PBANKA_1407600 – 60S ribosomal protein L24, putative, Plasmodium berghei

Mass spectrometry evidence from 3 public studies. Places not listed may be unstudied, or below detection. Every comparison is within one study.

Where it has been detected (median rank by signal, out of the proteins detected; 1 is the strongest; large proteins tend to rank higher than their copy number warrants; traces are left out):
• schizonts; rank 470 of 1800 (1 study)
• salivary gland (Anopheles gambiae with Plasmodium berghei); rank 1300 of 3000 (1 study)

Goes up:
• Plasmodium berghei infection vs uninfected — salivary glands of adult female Anopheles gambiae mosquitoes — quantified only in P. berghei infected (n=3)

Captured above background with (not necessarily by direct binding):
• mCherry-PP1c pull-down vs wild-type control pull-down — anti-RFP pull-downs from Plasmodium berghei ANKA schizonts — 2.9x (n=5)